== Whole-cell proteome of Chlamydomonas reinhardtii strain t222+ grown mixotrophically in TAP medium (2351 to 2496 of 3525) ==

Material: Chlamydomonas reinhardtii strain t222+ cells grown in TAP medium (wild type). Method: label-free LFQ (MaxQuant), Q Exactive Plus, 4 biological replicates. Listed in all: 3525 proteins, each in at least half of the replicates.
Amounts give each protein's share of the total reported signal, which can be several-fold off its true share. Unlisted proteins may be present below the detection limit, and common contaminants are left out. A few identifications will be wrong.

• MYSM1 Histone H2A deubiquitinase___(1 of 2) PTHR12802:SF20 - HISTONE H2A DEUBIQUITINASE MYSM1; 16 ppm
• DLL2 Dynein 11 kDa light chain, flagellar outer arm; 16 ppm
• CHLRE_10g449950v5 //unknown protein//; 16 ppm
• CPC1 Protein associated with central pair microtubule complex___(1 of 1) PTHR14919:SF0 - SPERM FLAGELLAR PROTEIN 2; 16 ppm
• CHLRE_10g442400v5 (1 of 1) K12873 - bud site selection protein 31 (BUD31, G10); 16 ppm
• AGG3 Aggregation 3___(1 of 4) K03809 - NAD(P)H dehydrogenase (quinone) (wrbA); 16 ppm
• HTB22 Histone H2B___(1 of 27) K11252 - histone H2B (H2B); 16 ppm
• CHLRE_11g478240v5 (1 of 1) K12178 - COP9 signalosome complex subunit 4 (COPS4, CSN4); 16 ppm
• SRP19 Subunit of the Signal Recognition Particle___(1 of 1) K03105 - signal recognition particle subunit SRP19 (SRP19); 16 ppm
• UBC23 E2 Ubiquitin conjugating enzyme___(1 of 1) K10575 - ubiquitin-conjugating enzyme E2 G1 (UBE2G1, UBC7); 16 ppm
• CHLRE_16g672050v5 (1 of 1) PTHR14097:SF7 - OXIDOREDUCTASE HTATIP2; 16 ppm
• CHLRE_09g398067v5 peptidylprolyl isomerase; 16 ppm
• CHLRE_11g467568v5 (1 of 1) K06276 - 3-phosphoinositide dependent protein kinase-1 (PDPK1); 16 ppm
• CHLRE_04g215350v5 (1 of 1) K14552 - NET1-associated nuclear protein 1 (U3 small nucleolar RNA-associated protein 17) (NAN1, UTP17, WDR75); 16 ppm
• CHLRE_05g232600v5 (1 of 37) 3.4.24.38 - Gametolysin / Lysin; 16 ppm
• CHLRE_12g503350v5 //unknown protein//; 16 ppm
• CHLRE_13g579566v5 (1 of 11) 2.4.1.21 - Starch synthase / Starch (bacterial glycogen) synthase; 16 ppm
• INFA Chloroplast translation initiation factor, IF-1___(1 of 3) PF01176 - Translation initiation factor 1A / IF-1 (eIF-1a); 16 ppm
• CHLRE_08g384864v5 (1 of 1) PF00018 - SH3 domain (SH3_1); 16 ppm
• PSY1 Phytoene synthase___(1 of 1) K02291 - phytoene synthase (crtB); 16 ppm
• UBC1 Ubiquitin-activating enzyme E1___(1 of 1) K10686 - ubiquitin-activating enzyme E1 C (UBE1C, UBA3); 16 ppm
• LHCSR1 Light-harvesting complex stress-related protein 1, chloroplastic; 16 ppm
• HAD3 Halo-acid dehalogenase-like hydrolase; 16 ppm
• CHLRE_03g164350v5 (1 of 1) K06130 - lysophospholipase II (LYPLA2); 16 ppm
• CHLRE_10g421850v5 AD domain-containing protein; 16 ppm
• CHLRE_03g176400v5 (1 of 104) 2.7.11.25 - Mitogen-activated protein kinase kinase kinase / MLTK; 16 ppm
• RSP11 Radial Spoke Protein 11___(1 of 2) PF02197 - Regulatory subunit of type II PKA R-subunit (RIIa); 16 ppm
• CHLRE_17g718650v5 (1 of 1) K14841 - ribosome biogenesis protein NSA1 (NSA1, WDR74); 16 ppm
• CGLD13 conserved protein related to nucleoside diphosphate sugar epimerase___(1 of 3) PTHR15020//PTHR15020:SF11 - FLAVIN REDUCTASE-RELATED // UPF0659 PROTEIN YMR090W; 16 ppm
• CHLRE_10g466450v5 (1 of 16) KOG0131 - Splicing factor 3b, subunit 4; 16 ppm
• SBE1 Starch Branching Enzyme___(1 of 3) 2.4.1.18 - 1,4-alpha-glucan branching enzyme / Glycogen branching enzyme; 15 ppm
• DHC1 Inner Arm Dynein Heavy Chain 1/f-alpha heavy chain___(1 of 1) PTHR10676:SF135 - DYNEIN HEAVY CHAIN 10, AXONEMAL; 15 ppm
• CHLRE_04g218900v5 (1 of 2) PTHR10887//PTHR10887:SF333 - DNA2/NAM7 HELICASE FAMILY // SUBFAMILY NOT NAMED; 15 ppm
• SRR12 Speract/scavenger receptor, transmembrane glycoprotein___(1 of 1) PTHR24363//PTHR24363:SF0 - SERINE/THREONINE PROTEIN KINASE // SUBFAMILY NOT NAMED; 15 ppm
• SRP14 Subunit of the Signal Recognition Particle___(1 of 1) K03104 - signal recognition particle subunit SRP14 (SRP14); 15 ppm
• CHLRE_16g677700v5 (1 of 1) PTHR12084 - NUCLEAR PORE GLYCOPROTEIN P62-RELATED; 15 ppm
• CHLRE_02g142650v5 //unknown protein//; 15 ppm
• ALO1 D-arabinono-1,4-lactone oxidase___(1 of 1) 1.3.2.3 - L-galactonolactone dehydrogenase / L-galactono-gamma-lactone dehydrogenase; 15 ppm
• CHLRE_12g550700v5 (1 of 1) 2.1.2.2 - Phosphoribosylglycinamide formyltransferase / Glycinamide ribonucleotide transformylase; 15 ppm
• CHLRE_02g141900v5 GOLD domain-containing protein; 15 ppm
• CHLRE_12g547050v5 //unknown protein//; 15 ppm
• CHLRE_14g630301v5 (1 of 3) PF01985 - CRS1 / YhbY (CRM) domain (CRS1_YhbY); 15 ppm
• SUR6 Surfeit 6-like protein___(1 of 1) PTHR14369//PTHR14369:SF0 - SURFEIT LOCUS PROTEIN 6 // SURFEIT LOCUS PROTEIN 6; 15 ppm
• RPB1 DNA-directed RNA polymerase II, largest subunit___(1 of 1) K03006 - DNA-directed RNA polymerase II subunit RPB1 (RPB1, POLR2A); 15 ppm
• CPLD3 Conserved in the Plant Lineage and Diatoms___(1 of 1) K05275 - pyridoxine 4-dehydrogenase (E1.1.1.65); 15 ppm
• ISU1 Iron-sulfur cluster assembly scaffold protein___(1 of 1) PTHR10093 - IRON-SULFUR CLUSTER ASSEMBLY ENZYME NIFU HOMOLOG; 15 ppm
• CHLRE_02g108050v5 (1 of 1) PTHR12701 - BCR-ASSOCIATED PROTEIN, BAP; 15 ppm
• CHLRE_16g651500v5 (1 of 1) K12180 - COP9 signalosome complex subunit 7 (COPS7, CSN7); 15 ppm
• SUFS1 Group II cysteine desulfurase___(1 of 1) K11717 - cysteine desulfurase / selenocysteine lyase (sufS); 15 ppm
• CHLRE_16g677850v5 (1 of 3) PF09366 - Protein of unknown function (DUF1997) (DUF1997); 15 ppm
• CHLRE_01g049900v5 //unknown protein//; 15 ppm
• CHLRE_08g381800v5 (1 of 2) 5.3.3.2 - Isopentenyl-diphosphate Delta-isomerase / Methylbutenylpyrophosphate isomerase; 15 ppm
• INO1 Myo-inositol-1-phosphate synthase___(1 of 1) 5.5.1.4 - Inositol-3-phosphate synthase / Myo-inositol-1-phosphate synthase; 15 ppm
• BUG23 Basal body protein; 15 ppm
• CHLRE_09g409200v5 putative RNA-binding protein___(1 of 2) K13172 - serine/arginine repetitive matrix protein 2 (SRRM2, SRM300); 15 ppm
• CHLRE_08g358563v5 (1 of 1) PTHR18934//PTHR18934:SF120 - ATP-DEPENDENT RNA HELICASE // SUBFAMILY NOT NAMED; 15 ppm
• CGL137 Conserved in the Green Lineage___(1 of 1) K14308 - nuclear pore complex protein Nup54 (NUP54, NUP57); 15 ppm
• CHLRE_16g671100v5 (1 of 1) K12177 - COP9 signalosome complex subunit 3 (COPS3, CSN3); 15 ppm
• CHLRE_14g626500v5 (1 of 15) PTHR22844 - F-BOX AND WD40 DOMAIN PROTEIN; 15 ppm
• CHLRE_10g434250v5 (1 of 1) PTHR15371//PTHR15371:SF7 - TIM23 // SUBFAMILY NOT NAMED; 15 ppm
• DIC5 WD-Repeat Intermediate Chain of Dynein 1b___(1 of 2) PTHR12442//PTHR12442:SF26 - DYNEIN INTERMEDIATE CHAIN // WD REPEAT-CONTAINING PROTEIN 34; 15 ppm
• CHLRE_16g684650v5 (1 of 2) PTHR13748//PTHR13748:SF45 - COBW-RELATED // SUBFAMILY NOT NAMED; 15 ppm
• AMT3 Ammonium transporter___(1 of 1) PF05021 - NPL4 family (NPL4); 15 ppm
• MLK1 Mixed lineage protein kinase___(1 of 1) PF00069//PF01590//PF07714 - Protein kinase domain (Pkinase) // GAF domain (GAF) // Protein tyrosine kinase (Pkinase_Tyr); 15 ppm
• CHLRE_17g729200v5 (1 of 1) PF04678 - Mitochondrial calcium uniporter (MCU); 15 ppm
• FAS2 Fasciclin-like protein___(1 of 10) PTHR10900 - PERIOSTIN-RELATED; 15 ppm
• MCM5 Minichromosome maintenance protein___(1 of 1) K02209 - DNA replication licensing factor MCM5 (MCM5, CDC46); 15 ppm
• Cre06.g270200.t1.1 (1 of 1) K05857 - phosphatidylinositol phospholipase C, delta (PLCD); 15 ppm
• CHLRE_10g438700v5 (1 of 1) K14556 - U3 small nucleolar RNA-associated protein 12 (DIP2, UTP12, WDR3); 15 ppm
• MAPK8 Mitogen-Activated Protein Kinase___(1 of 1) K14512 - mitogen-activated protein kinase 6 (MPK6); 15 ppm
• CGL37 conserved protein related to shikimate kinase; 15 ppm
• CHLRE_14g611517v5 (1 of 3) K07393 - putative glutathione S-transferase (ECM4); 15 ppm
• COG3 Component of oligomeric golgi complex___(1 of 1) PTHR13302 - CONSERVED OLIGOMERIC GOLGI COMPLEX COMPONENT 3; 15 ppm
• CHLRE_04g231124v5 (1 of 1) PF00397//PF00642 - WW domain (WW) // Zinc finger C-x8-C-x5-C-x3-H type (and similar) (zf-CCCH); 15 ppm
• CHLRE_16g653700v5 (1 of 1) PTHR10972:SF71 - OXYSTEROL-BINDING PROTEIN; 15 ppm
• CUL1 Ubiquitin ligase SCF complex subunit Cullin___(1 of 1) K03869 - cullin 3 (CUL3); 15 ppm
• VPS60 Subunit of the ESCRT-III complex___(1 of 1) K12198 - charged multivesicular body protein 5 (CHMP5, VPS60); 15 ppm
• CHLRE_16g662250v5 (1 of 1) PTHR12106 - SORTILIN RELATED; 15 ppm
• CHLRE_06g258600v5 (1 of 1) 3.1.1.45 - Carboxymethylenebutenolidase / Maleylacetate enol-lactonase; 15 ppm
• CPK4 putative carbohydrate kinase___(1 of 1) K00852 - ribokinase (rbsK, RBKS); 15 ppm
• CHLRE_01g034451v5 (1 of 1) K14012 - UBX domain-containing protein 1 (SHP1, UBX1, NSFL1C); 15 ppm
• AP4M4 Mu4-Adaptin___(1 of 1) K12402 - AP-4 complex subunit mu-1 (AP4M1); 14 ppm
• CHLRE_01g016150v5 (1 of 1) PTHR16222//PTHR16222:SF15 - ADP-RIBOSYLGLYCOHYDROLASE // SUBFAMILY NOT NAMED; 14 ppm
• CHLRE_01g025500v5 (1 of 1) PTHR19959//PTHR19959:SF135 - KINESIN LIGHT CHAIN // SUBFAMILY NOT NAMED; 14 ppm
• RDP4 Putative rhodanese domain phosphatase___(1 of 25) PF00581 - Rhodanese-like domain (Rhodanese); 14 ppm
• CHLRE_02g077401v5 //unknown protein//; 14 ppm
• CHLRE_14g614600v5 (1 of 2) 3.4.24.35 - Gelatinase B / Type V collagenase; 14 ppm
• NUOA1 NADH:ubiquinone oxidoreductase 8 kDa subunit___(1 of 1) PF15879 - NADH-ubiquinone oxidoreductase MWFE subunit (MWFE); 14 ppm
• PUF3 Puf protein___(1 of 1) PTHR12537//PTHR12537:SF13 - RNA BINDING PROTEIN PUMILIO-RELATED // SUPPRESSOR PROTEIN MPT5; 14 ppm
• MYO2 Myosin heavy chain, class VIII___(1 of 3) K10357 - myosin V (MYO5); 14 ppm
• FAP9 Intraflagellar transport protein 22; 14 ppm
• RSP6 Flagellar radial spoke protein 6; 14 ppm
• CSN2 COP9 signalosome subunit___(1 of 1) K12176 - COP9 signalosome complex subunit 2 (COPS2, CSN2, TRIP15); 14 ppm
• PRX6 Peroxiredoxin Q___(1 of 2) K03564 - peroxiredoxin Q/BCP (BCP, PRXQ, DOT5); 14 ppm
• CHLRE_15g641250v5 Calcineurin-like phosphoesterase family protein___(1 of 1) PTHR23056//PTHR23056:SF48 - CALCINEURIN B // SUBFAMILY NOT NAMED; 14 ppm
• CHLRE_03g144204v5 Glycolipid transfer protein domain-containing protein; 14 ppm
• CHLRE_10g427150v5 Pre-mRNA splicing factor___(1 of 1) K12870 - pre-mRNA-splicing factor ISY1 (ISY1); 14 ppm
• CMS1; 14 ppm
• CHLRE_03g203800v5 //unknown protein//; 14 ppm
• THK3 Thymidine kinase___(1 of 1) PTHR11652:SF1 - 28S RIBOSOMAL PROTEIN S12, MITOCHONDRIAL; 14 ppm
• CHLRE_16g691550v5 //unknown protein//; 14 ppm
• CHLRE_10g419550v5 (1 of 2) PTHR28141//PTHR28141:SF1 - FAMILY NOT NAMED // 2,3-CYCLIC-NUCLEOTIDE 3-PHOSPHODIESTERASE; 14 ppm
• CHLRE_01g044700v5 Glutathione S-transferase___(1 of 1) PTHR11260//PTHR11260:SF156 - GLUTATHIONE S-TRANSFERASE, GST, SUPERFAMILY, GST DOMAIN CONTAINING // SUBFAMILY NOT NAMED; 14 ppm
• CHLRE_11g467759v5 Similar to AtTic21/PIC1___(1 of 2) PTHR34548//PTHR34548:SF2 - FAMILY NOT NAMED // PROTEIN TIC 21, CHLOROPLASTIC; 14 ppm
• CHLRE_12g532450v5 (1 of 3) 1.1.1.22 - UDP-glucose 6-dehydrogenase; 14 ppm
• CHLRE_03g199950v5 //unknown protein//; 14 ppm
• CHLRE_01g044650v5 (1 of 1) PF00168//PF17047 - C2 domain (C2) // Synaptotagmin-like mitochondrial-lipid-binding domain (SMP_LBD); 14 ppm
• CHLRE_02g107950v5 //unknown protein//; 14 ppm
• CHLRE_02g103000v5 DNA methylase in the FkbM family___(1 of 13) PF05050 - Methyltransferase FkbM domain (Methyltransf_21); 14 ppm
• CHLRE_16g659600v5 (1 of 1) K14834 - nucleolar complex protein 3 (NOC3); 14 ppm
• CHLRE_03g190400v5 //unknown protein//; 14 ppm
• CHLRE_16g668150v5 //unknown protein//; 14 ppm
• CHLRE_12g499150v5 //unknown protein//; 14 ppm
• FAP287 Ubiquitin-like Flagellar Associated Protein___(1 of 1) PTHR13169 - UBIQUITIN-LIKE PROTEIN 3 HCG-1 PROTEIN; 14 ppm
• CHLRE_07g352400v5 Inositol polyphosphate related phosphatase___(1 of 2) 3.1.3.56 - Inositol-polyphosphate 5-phosphatase / Type I inositol-polyphosphate phosphatase; 14 ppm
• CHLRE_12g507750v5 (1 of 1) PF00069//PF07714//PF13637 - Protein kinase domain (Pkinase) // Protein tyrosine kinase (Pkinase_Tyr) // Ankyrin repeats (many copies) (Ank_4); 14 ppm
• CHLRE_09g409801v5 (1 of 2) PTHR11373//PTHR11373:SF4 - SAM DOMAIN AND HD DOMAIN-CONTAINING PROTEIN-RELATED // DEOXYNUCLEOSIDE TRIPHOSPHATE TRIPHOSPHOHYDROLASE SAMHD1; 14 ppm
• CHLRE_11g478128v5 (1 of 1) K06158 - ATP-binding cassette, subfamily F, member 3 (ABCF3); 14 ppm
• ROC23 Rythm Of Chloroplast 23___(1 of 2) PTHR23181 - RHO GTPASE ACTIVATING PROTEIN; 14 ppm
• RPE2 Ribulose phosphate-3-epimerase___(1 of 2) 5.1.3.1 - Ribulose-phosphate 3-epimerase / Xylulose phosphate 3-epimerase; 14 ppm
• CHLRE_17g735950v5 (1 of 1) 4.1.1.97 - 2-oxo-4-hydroxy-4-carboxy-5-ureidoimidazoline decarboxylase / OHCU decarboxylase; 14 ppm
• COX23 Cytochrome c oxidase assembly protein; 14 ppm
• CHLRE_13g571450v5 (1 of 2) K17278 - membrane-associated progesterone receptor component (PGRMC1_2); 14 ppm
• FAP255 Flagellar Associated Protein 255___(1 of 1) K17553 - protein phosphatase 1 regulatory subunit 11 (PPP1R11); 14 ppm
• CHLRE_06g283634v5 EF-hand domain-containing protein; 14 ppm
• CHLRE_12g503500v5 Similar to Golgi apparatus protein 1___(1 of 4) K06816 - golgi apparatus protein 1 (GLG1, ESL1); 14 ppm
• CHLRE_09g397512v5 (1 of 1) K09562 - hsp70-interacting protein (HSPBP1); 14 ppm
• CHLRE_05g233300v5 (1 of 1) 2.1.1.98 - Diphthine synthase; 14 ppm
• CHLRE_16g675602v5 (1 of 1) K12669 - oligosaccharyltransferase complex subunit gamma (OST3, OST6); 14 ppm
• CHLRE_16g676350v5 (1 of 1) PTHR23073//PTHR23073:SF37 - 26S PROTEASE REGULATORY SUBUNIT // SUBFAMILY NOT NAMED; 14 ppm
• CHLRE_02g117850v5 (1 of 1) K11835 - ubiquitin carboxyl-terminal hydrolase 4/11/15; 14 ppm
• CHLRE_07g340050v5 (1 of 1) K14537 - nuclear GTP-binding protein (NUG2, GNL2); 14 ppm
• UBQ4 Bi-ubiquitin___(1 of 2) K09313 - homeobox protein cut-like (CUTL); 14 ppm
• CHLRE_13g579582v5 (1 of 3) PTHR12526//PTHR12526:SF341 - GLYCOSYLTRANSFERASE // SUBFAMILY NOT NAMED; 14 ppm
• CHLRE_13g567650v5 (1 of 1) 3.4.14.2 - Dipeptidyl-peptidase II / Quiescent cell proline dipeptidase; 14 ppm
• CHLRE_13g582250v5 (1 of 1) 3.2.1.96 - Mannosyl-glycoprotein endo-beta-N-acetylglucosaminidase / Endo-beta-N-acetylglucosaminidase; 14 ppm
• ASP2 Pepsin-type aspartyl protease___(1 of 2) 3.4.23.12 - Nepenthesin / Nepenthes aspartic proteinase; 14 ppm
• COG4 Component of oligomeric golgi complex___(1 of 1) PTHR24016:SF0 - CONSERVED OLIGOMERIC GOLGI COMPLEX SUBUNIT 4; 14 ppm
• CHLRE_03g172150v5 (1 of 1) PTHR10663//PTHR10663:SF182 - GUANYL-NUCLEOTIDE EXCHANGE FACTOR // SH2 DOMAIN-CONTAINING PROTEIN 5; 14 ppm
• CHLRE_03g200991v5 (1 of 1) K15262 - protein BCP1 (BCP1, BCCIP); 14 ppm
• CHLRE_06g307850v5 //unknown protein//; 14 ppm
• UAF3 splicing factor U2AF 65 kDa subunit___(1 of 2) PTHR23139//PTHR23139:SF58 - RNA-BINDING PROTEIN // SUBFAMILY NOT NAMED; 14 ppm
• CHLRE_09g415600v5 (1 of 5) 3.2.1.3 - Glucan 1,4-alpha-glucosidase / Lysosomal alpha-glucosidase; 14 ppm
• MRPS2 Putative mitochondrial ribosomal protein S2___(1 of 2) PF00318 - Ribosomal protein S2 (Ribosomal_S2); 14 ppm
• MTF1 Methionyl-tRNA formyltransferase___(1 of 2) 2.1.2.9 - Methionyl-tRNA formyltransferase / transformylase; 14 ppm
• CHLRE_12g505650v5 //unknown protein//; 14 ppm